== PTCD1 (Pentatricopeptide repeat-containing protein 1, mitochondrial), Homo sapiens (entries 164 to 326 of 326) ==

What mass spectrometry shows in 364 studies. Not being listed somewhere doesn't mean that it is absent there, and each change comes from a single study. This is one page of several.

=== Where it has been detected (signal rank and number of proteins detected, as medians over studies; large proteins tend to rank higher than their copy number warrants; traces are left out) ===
- HaCaT cells (Homo sapiens with Human alphaherpesvirus 1)  no. 3600 of 6600 (1 study)
- SNU-C5 cells  no. 4000 of 8000 (1 study)
- MDA-MB-468 cells  no. 4100 of 8200 (2 studies, 2800 to 5300)
- TEX cells  no. 3700 of 6800 (1 study)
- HT-1080 cells  no. 4100 of 8200 (1 study)
- U251 cells  no. 3700 of 6600 (2 studies, 2200 to 5200)
- Panc-1 cells  no. 3800 of 6800 (4 studies, 3100 to 4200)
- OV231 cells  no. 3900 of 7200 (1 study)
- colorectal cancer organoids  no. 3600 of 6200 (1 study)
- U937 cells  no. 3600 of 6100 (4 studies, 2700 to 4400)
- Panc 10.05 cells  no. 3400 of 5500 (1 study)
- A431 cells  no. 4100 of 8000 (2 studies, 3900 to 4300)
- MIA PaCa-2 cells  no. 3800 of 6800 (3 studies, 440 to 3900)
- fibroblasts (Homo sapiens with human cytomegalovirus)  no. 3800 of 6600 (1 study)
- foreskin fibroblasts  no. 4000 of 7200 (1 study)
- SH-SY5Y cells  no. 4300 of 8400 (9 studies, middle half 4100 to 4600)
- NCI-H2030 cells  no. 4200 of 7900 (1 study)
- SK-N-SH cells (Homo sapiens with Severe acute respiratory syndrome coronavirus 2)  no. 3200 of 4600 (1 study)
- TT cells  no. 4300 of 8100 (1 study)
- prostate cancer organoids  no. 4000 of 7100 (1 study)
- induced hepatocytes  no. 3600 of 5900 (1 study)
- SW620 cells  no. 3900 of 6800 (3 studies, 3300 to 3900)
- HFFF-TERT fibroblasts (Homo sapiens with Human betaherpesvirus 5)  no. 4200 of 7800 (1 study)
- pluripotent stem cells  no. 3600 of 5600 (1 study)
- iPSC-derived retinal pigment epithelium  no. 4200 of 7600 (1 study)
- KM12L4a cells  no. 3600 of 5600 (1 study)
- U2OS cells  no. 4200 of 7400 (9 studies, middle half 2700 to 4300)
- DLD-1 cells  no. 4700 of 9300 (2 studies, 4500 to 4800)
- KCNR cells  no. 4600 of 8700 (1 study)
- Hep3B2.1-7 cells  no. 4000 of 6600 (1 study)
- cultured breast cell line  no. 4100 of 6900 (1 study)
- glioma stem cells  no. 4500 of 8500 (2 studies, 3500 to 5500)
- SEM cells  no. 4400 of 8100 (1 study)
- trophectoderm-like cells  no. 4600 of 8600 (1 study)
- A-498 cells  no. 4200 of 7400 (1 study)
- BT-549 cells  no. 4100 of 7000 (1 study)
- KG-1a cells  no. 3800 of 6000 (1 study)
- KM12C cells  no. 4100 of 6800 (1 study)
- colorectal tumor  no. 4900 of 10000 (1 study)
- SNU-423 cells  no. 4000 of 6600 (1 study)
- blastocyst  no. 3800 of 5800 (1 study)
- H460 cells  no. 4000 of 6500 (1 study)
- KYSE-270 cells  no. 4500 of 8300 (1 study)
- low-grade serous ovarian carcinoma cell lines  no. 3700 of 5500 (1 study)
- AML cells  no. 4100 of 6600 (1 study)
- PEO1 cells  no. 4000 of 6300 (1 study)
- OVCAR-8 cells  no. 4000 of 6300 (2 studies, 4000 to 4100)
- MelJuSo cells  no. 4200 of 6700 (1 study)
- SK-MEL-147 cells  no. 4600 of 8000 (1 study)
- KM12SM cells  no. 4200 of 6700 (1 study)
- mesenchymal stem cells  no. 4300 of 7200 (2 studies, 3600 to 5100)
- Mast97 cells  no. 4800 of 8700 (1 study)
- ovarian clear cell carcinoma cells  no. 4100 of 6100 (1 study)
- T47D cells  no. 4000 of 5900 (3 studies, 2300 to 4000)
- U1 cells (Homo sapiens with Human immunodeficiency virus 1)  no. 4200 of 6400 (1 study)
- MAST109 cells  no. 4900 of 8700 (1 study)
- HPAC cells  no. 4100 of 6100 (1 study)
- KBM-7 cells  no. 4600 of 7500 (1 study)
- OECM-1 cells  no. 4300 of 6700 (1 study)
- HEK293 Flp-In cells  no. 4900 of 8400 (1 study)
- WM239A cells  no. 4500 of 7200 (1 study)
- MCF10A cells  no. 4500 of 6800 (4 studies, 2800 to 5600)
- TIG-3 cells  no. 4500 of 6700 (1 study)
- EBC-1 cells  no. 4700 of 7100 (1 study)
- lung  no. 5200 of 8800 (1 study)
- HFFF2 cells (Homo sapiens with Human betaherpesvirus 5)  no. 4600 of 6800 (1 study)
- OVCAR-3 cells  no. 5200 of 8700 (2 studies, 5100 to 5400)
- fibroblasts  no. 4800 of 7200 (2 studies, 4500 to 5100)
- DAOY cells  no. 4800 of 7000 (1 study)
- LPS141 cells  no. 5200 of 8200 (1 study)
- neural progenitor cells  no. 5000 of 7500 (2 studies, 4600 to 5300)
- Flp-In 293 cells  no. 5000 of 7700 (1 study)
- MEG-01 cells  no. 5100 of 7400 (1 study)
- HaCaT cells  no. 5700 of 8400 (3 studies, 3300 to 6100)
- COR-L24 cells  no. 5700 of 8500 (1 study)
- Merkel cell carcinoma xenograft tumor (Homo sapiens with Mus musculus)  no. 7100 of 11000 (1 study)

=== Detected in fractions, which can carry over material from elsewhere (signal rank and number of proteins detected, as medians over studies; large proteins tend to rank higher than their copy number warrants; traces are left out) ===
- SHEP21N cells, membranes  no. 280 of 3200 (1 study)
- HAP1 cells, mitochondria  no. 260 of 2700 (1 study)
- THP-1 macrophages, lipid droplets  no. 210 of 1600 (1 study)
- U2OS cells, mitochondrial membranes  no. 360 of 3600 (1 study)
- HEK293T cells, mitochondria  no. 470 of 2800 (1 study)
- U2OS cells, mitochondria-enriched membranes  no. 690 of 3900 (1 study)
- 16HBE14o- cells, microvesicles  no. 690 of 3800 (1 study)
- SH-SY5Y cells, mitochondria  no. 610 of 3000 (1 study)
- U2OS cells, mitochondria  no. 610 of 2100 (1 study)
- K562 cells, mitochondria  no. 750 of 3100 (1 study)
- K562 cells, mitochondria soluble fraction  no. 650 of 2200 (1 study)
- HEK293 cells, mitochondria  no. 960 of 4200 (5 studies, 260 to 1900)

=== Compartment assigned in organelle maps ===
- mitochondrion  U2OS cells, Flp-In 293 cells, MRC-5 cells, fibroblasts, HEK293 cells, THP-1 cells, A549 cells

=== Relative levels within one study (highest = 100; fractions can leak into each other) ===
- RKO cells 100, induced pluripotent stem cells 59, HT-29 cells 38
- SIG-M5 cells 100, HL-60 cells 93, MOLM-13 cells 81, HEL92.1.7 cells 81, down to KG-1a cells 26
- SH-4 cells 100, SK-MEL-3 cells 80, G-361 cells 56, SK-MEL-1 cells 52, down to RPMI-7951 cells 19
- SU.86.86 cells 100, TT cells 76, KYSE-270 cells 61, COR-L24 cells 36
- induced pluripotent stem cells 100, iPSC-derived endothelial cells 21, HUVEC 7
- HuH-6 cells 100, HepG2 cells 83, PLC/PRF/5 cells 69, HuH-1 cells 55, down to SNU-387 cells 17
- K562 cells 100, NCI-H1975 cells 74, SK-MEL-2 cells 73, MCF7 cells 70, down to LPS141 cells 32
- PANC-1 cells 100, Panc 10.05 cells 75, HPAC cells 50, MIA PaCa-2 cells 28, down to SW1990 cells 14
- Huh-6 cells 100, HepG2 cells 82, PLC/PRF/5 cells 68, HuH-1 cells 55, down to SNU-387 cells 16
- fractions of MDA-MB-231 cells: motile vesicles 100, blebbisomes 69, large extracellular vesicles 16, small extracellular vesicles 2

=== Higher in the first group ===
- human 22Rv1 prostate cancer cells vs human RWPE-1 benign prostate epithelial cells | 22Rv1 prostate cancer cells vs benign RWPE-1 cells, both in MEM | 2.1× (n=3)
- colon tissue from colorectal cancer patients | colorectal cancer tumor vs adjacent normal tissue | 2.1× (n=45)
- 10-week cortical organoids differentiated from human induced pluripotent stem cells vs human induced pluripotent stem cells (UCLiOO017-A-1 line) | cortical organoids (IDMA medium) vs undifferentiated iPSCs | quantified only in IDMA organoid (n=3)
- 10-week cortical organoids differentiated from human induced pluripotent stem cells vs human induced pluripotent stem cells (UCLiOO017-A-1 line) | cortical organoids (BrainPhys medium) vs undifferentiated iPSCs | quantified only in BrainPhys organoid (n=3)
- mitochondria isolated from cultured human cells | STOML2 knockout vs wild type | 1.5× (n=3)
- human HMC3 microglial cells | Torin2 (24 h) vs DMSO | 1.6× (n=3)
- human induced pluripotent stem cells 201B7 vs human dermal fibroblasts HDF1388 in culture | iPSC 201B7 vs parental dermal fibroblasts | 4.1× (n=3)
- human NGN3-inducible iPSC-derived neurons (NGN3m line) differentiated in culture | day 5 vs day 0 of doxycycline-induced NGN3 differentiation | 1.6× (n=3)
- human NGN3-inducible iPSC-derived neurons (NGN3m line) differentiated in culture | day 5 vs day 3 of doxycycline-induced NGN3 differentiation | 1.9× (n=3)
- human LNCaP prostate cancer cells vs human RWPE-1 benign prostate epithelial cells | LNCaP prostate cancer cells vs benign RWPE-1 cells, both in MEM | 2.7× (n=3)
- IL-2 expanded human MAIT cells isolated from blood and cultured | stimulation (anti-CD3/CD28, IL-12, IL-18, 18 h) vs IL-2 only | 1.8× (n=4)
- human MDA-MB-231 triple-negative breast cancer cells | radioresistant vs parental (radiosensitive) | 2.2× (n=3)
- chromatin fraction of human U2OS cells | H2O2 (60 min) vs untreated | 1.7× (n=4)
- human UM-Chor1 chordoma cells expressing Cas9 | TBXT-inhibiting DARPin D4 vs control DARPin E3_5, both with non-targeting sgRNA | 1.7× (n=3)

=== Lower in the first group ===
- human A375 melanoma cells | gemcitabine (20 nM, 24 h) vs untreated | 1.8× (n=3)
- human C3A hepatocellular carcinoma cells | 3D culture vs 2D culture | 1.6× (n=3)
- cultured human cancer cells | IMT1 (24 h) vs untreated | 1.6× (n=5)
- cultured human cancer cells | IMT1 (48 h) vs untreated | 1.5× (n=5)
- human DU145 prostate cancer cells | GC7 vs untreated | 1.7× (n=3)
- embryoid bodies differentiated from human H9 embryonic stem cells vs human H9 embryonic stem cells | embryoid body differentiation vs undifferentiated stem cells | 1.3× (n=3)
- embryoid bodies differentiated from human HS980 embryonic stem cells vs human HS980 embryonic stem cells | embryoid body differentiation vs undifferentiated stem cells | 1.5× (n=3)
- human HEK293 cells | FLAG-UPF3A overexpression vs wild type | quantified only in wild type (n=4)
- human HEK293 cells | COX6B1 knockout vs wild type | 1.9× (n=3)
- human HEK293 cells | ATP5F1B knockout vs wild type | 1.5× (n=3)
- human HFFF-TERT telomerase-immortalised foreskin fibroblasts | MVA infection (12 h) vs mock-infected | 1.8× (n=2)
- human HFFF-TERT telomerase-immortalised foreskin fibroblasts | MVA infection (18 h) vs mock-infected | 1.8× (n=2)
- human HFFF-TERT telomerase-immortalised foreskin fibroblasts | MVA infection with cytosine arabinoside (18 h) vs mock-infected | 1.8× (n=2)
- human iPSC-derived cells carrying doxycycline-inducible NGN2, cultured feeder-free | day 7 of neuronal induction vs undifferentiated iPSCs | 1.7× (n=3)
- human iPSC-derived cells carrying doxycycline-inducible NGN2, cultured feeder-free | day 14 of neuronal induction vs undifferentiated iPSCs | 1.5× (n=3)
- human iPSC-derived endothelial cells vs human induced pluripotent stem cells | iPSC-derived endothelial cells (day 21) vs undifferentiated iPSCs | 4.7× (n=3)
- human induced pluripotent stem cells differentiated into keratinocytes in culture | day 17 of differentiation vs day 0 | 1.9× (n=5)
- lysosomes isolated by Lyso-IP from human K562 CRISPRi cells (total lysosomal extract) | MYLIP knockdown vs non-targeting control | 1.4× (n=3)
- lysosomes isolated by Lyso-IP from human K562 CRISPRi cells (total lysosomal extract) | ATP6V1E1 knockdown vs non-targeting control | 1.4× (n=3)
- human LUHMES cells differentiated towards neurons in culture | day 15 of differentiation vs day 0, wild type | 2.7× (n=3)
- human MCF10A cells | TGF-β1 (10 days) vs untreated | 1.4× (n=2)
- human MCF7 breast cancer cells | STARD7 shRNA knockdown vs control shRNA | 1.5× (n=3)
- human MDA-MB-231 breast cancer cells | palbociclib (7 days) vs DMSO, in serum-containing medium | 1.6× (n=2)
- human MDA-MB-231 breast cancer cells | palbociclib (7 days) vs DMSO, serum-free medium for the last 24 h | 1.4× (n=3)
- human MDA-MB-231 triple-negative breast cancer cells | TR-57 (150 nM, 48 h) vs DMSO vehicle | quantified only in DMSO control (n=11)
- human PC3 cells | compound T (48 h) vs DMSO | 1.7× (n=3)
- in vitro differentiated human SGBS adipocytes | 10 µM TBBPA vs DMSO (8 days) | 2.3× (n=4)
- human SH-SY5Y neuroblastoma cells | differentiation for 10 days vs undifferentiated, wild type | 1.6× (n=3)
- human SW1222 colorectal cancer cells | hypoxia vs normoxia, both at pH 6.4 | 1.7× (n=3)
- human SW1222 colorectal cancer cells | acidic pH 6.4 vs pH 7.4, both in hypoxia | 1.6× (n=3)
- human U1 promonocytic cells latently infected with HIV-1 | DON vs untreated | 1.5× (n=3)
- human U1 promonocytic cells latently infected with HIV-1 | DON plus prostratin vs untreated | 1.6× (n=3)
- human WI-38 fibroblast cells | aging vs control | 1.9×

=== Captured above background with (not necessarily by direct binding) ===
- neutravidin pull-downs of clicked probe-labeled proteins from human epithelial cancer cells | x-alk-IAA probe with UV vs DMSO vehicle | 2.8× (n=4)
- biotinylated RNA oligonucleotide pull-downs from nuclear extract of human HEK293 cells | PTBP1 decoy oligonucleotide pull-down vs scrambled oligonucleotide pull-down | 2.7× (n=3)
- poly(A) RNA-bound proteins from mitochondria isolated from 4-thiouridine-labelled human HEK293e cells | UV crosslinked vs non-crosslinked | 5.1× (n=6)
- streptavidin pull-downs of biotin-labelled proteins from human HEK293 cells expressing mitochondrial matrix-targeted APEX2 | MTS-APEX2 labelling pull-down vs negative control | quantified only in MTS-APEX2 (n=3)
- antibody-guided proximity-labeling pull-downs from human HEK293T cells | anti-TOMM20 antibody vs control IgG | 5.4× (n=3)
- Strep affinity pull-downs from human HEK293T cells | TwinStrep-AMPK alpha1 pull-down vs vector control pull-down | 5× (n=3)
- anti-FLAG pull-downs from human HEK293T cells | NDUFAB1-FLAG pull-down vs wild-type control pull-down | 4.9× (n=3)
- streptavidin pull-downs with biotinylated monobodies from human K562 cell lysate | D-DAM21 pull-down vs L-DAM21 pull-down | quantified only in D-DAM21 (n=3)

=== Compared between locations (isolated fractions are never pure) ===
- Homo sapiens | fibroblasts vs iPSCs | 1.4× lower (n=3)
- Homo sapiens | foreskin fibroblasts vs H9 embryonic stem cells | 1.6× lower (n=3)
- Homo sapiens | foreskin fibroblasts vs HS980 embryonic stem cells | 1.6× lower (n=3)
- human HEK293T cells expressing cleavable epitope-tagged SEC61b | microsomes vs cell lysate | 2.9× lower (n=3)
- Homo sapiens | HepG2 cells vs PH5CH hepatocytes | 2× higher (n=3)
- Homo sapiens | HT-29 cells vs iPSCs | 1.6× lower (n=3)
- Homo sapiens | HUVECs vs iPSCs | 8.3× lower (n=3)
- extracellular vesicles from human MDA-MB-231 breast cancer cells | MoVes vs small EVs | 38× higher (n=3)
- Homo sapiens | RKO cells vs iPSCs | 1.6× higher (n=3)